Title: Slc16a10 – Monocarboxylate transporter 10, Rattus norvegicus

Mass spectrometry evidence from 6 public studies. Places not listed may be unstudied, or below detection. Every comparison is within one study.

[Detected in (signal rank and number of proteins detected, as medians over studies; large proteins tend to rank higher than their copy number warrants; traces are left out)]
* blood; no. 220 of 1400 (1 study)
* INS-1E cells; no. 3100 of 10000 (1 study)
* kidney; no. 3200 of 7600 (2 studies, 2900 to 3600)
* kidney tubules; no. 3100 of 5900 (1 study)
* glomerulus; no. 3300 of 6200 (1 study)
* neurointermediate lobe of pituitary; no. 4400 of 6800 (1 study)

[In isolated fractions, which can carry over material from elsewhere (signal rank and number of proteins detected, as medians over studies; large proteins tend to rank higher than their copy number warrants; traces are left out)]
* INS-1E cells, nucleus; no. 1400 of 9300 (1 study)
* INS-1E cells, membranes; no. 2100 of 9300 (1 study)

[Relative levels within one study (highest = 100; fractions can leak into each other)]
* fractions of INS-1E cells: nucleus 100, membranes 38, whole 23, cytoplasm 4

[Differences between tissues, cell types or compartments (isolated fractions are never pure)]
* cytoplasm vs total lysate, in Rattus norvegicus INS-1E cells: 9.4× lower (n=3)
* nucleus vs total lysate, in Rattus norvegicus INS-1E cells: 3.8× higher (n=3)